## Spg7, Mitochondrial inner membrane m-AAA protease component paraplegin, Rattus norvegicus

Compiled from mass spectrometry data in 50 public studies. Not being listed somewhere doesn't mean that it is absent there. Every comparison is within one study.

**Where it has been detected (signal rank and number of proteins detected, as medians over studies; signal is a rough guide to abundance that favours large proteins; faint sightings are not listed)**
spinal cord | rank 620 of 6200 (3 studies, 390 to 2300)
spleen | rank 440 of 2600 (1 study)
skeletal muscle | rank 370 of 1700 (1 study)
left ventricle | rank 940 of 5400 (1 study)
right ventricle | rank 960 of 5300 (1 study)
heart ventricle | rank 740 of 2100 (1 study)
lateral septum | rank 1100 of 3800 (1 study)
left atrium | rank 1400 of 5600 (1 study)
neurointermediate lobe of pituitary | rank 1700 of 7400 (2 studies, 1500 to 1800)
right atrium | rank 1600 of 5700 (1 study)
heart | rank 1400 of 4200 (9 studies, middle half 900 to 1800)
nucleus accumbens | rank 1700 of 5900 (2 studies, 950 to 2500)
heart left ventricle | rank 1400 of 3300 (4 studies, 660 to 2000)
spermatocytes | rank 1500 of 4300 (1 study)
liver | rank 1500 of 3500 (5 studies, 640 to 3600)
spermatids | rank 1700 of 4200 (1 study)
cardiomyocytes | rank 1900 of 5500 (1 study)
brain | rank 2000 of 5500 (2 studies, 360 to 3700)
kidney tubules | rank 2100 of 5900 (1 study)
frontal cortex | rank 2100 of 5800 (2 studies, 1600 to 2500)
lung | rank 2200 of 6400 (2 studies, 400 to 4000)
R28 cells | rank 2000 of 4200 (1 study)
atrial cardiomyocytes | rank 2000 of 4400 (1 study)
hippocampus | rank 2800 of 8000 (3 studies, 2500 to 3500)
testis | rank 2000 of 4200 (2 studies, 660 to 3400)
glomerulus | rank 2400 of 6200 (1 study)
INS-1 832/13 cells | rank 1800 of 3200 (1 study)
kidney | rank 2600 of 6200 (4 studies, 520 to 3500)
medial prefrontal cortex | rank 2300 of 4500 (1 study)
Sertoli cells | rank 2400 of 4400 (1 study)
cultured neuronal cells | rank 3300 of 6300 (1 study)
medial amygdala | rank 3000 of 4500 (1 study)
NR8383 cells | rank 3600 of 6000 (1 study)
INS-1 cells | rank 3300 of 5000 (1 study)
cortical neurons | rank 3200 of 4700 (1 study)
bone marrow mesenchymal stromal cells | rank 4600 of 7300 (1 study)
INS-1E cells | rank 5400 of 10000 (1 study)
primitive heart tube | rank 4900 of 7100 (1 study)

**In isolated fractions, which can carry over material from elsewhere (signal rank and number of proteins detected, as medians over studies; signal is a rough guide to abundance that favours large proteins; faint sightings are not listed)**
right ventricle, mitochondria | rank 380 of 2500 (1 study)
L6 myoblasts, membranes | rank 660 of 6200 (1 study)
frontal cortex, synaptosomes | rank 1100 of 6700 (1 study)

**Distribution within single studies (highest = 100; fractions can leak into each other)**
right ventricle 100, left ventricle 97, left atrium 49, right atrium 40
heart 100, brain 94, skeletal muscle 75, kidney 65, down to testis 36
fractions of INS-1E cells: membranes 100, whole 39, nucleus 28

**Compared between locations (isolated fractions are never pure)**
membrane fraction vs total lysate, in Rattus norvegicus INS-1E cells: 2.1× higher (n=3)
left atrium vs left ventricle, in heart tissue of rats: 2× lower (n=3)
right atrium vs right ventricle, in heart tissue of rats: 2.4× lower (n=3)
testis vs kidney, in Rattus norvegicus: 1.7× lower (n=4)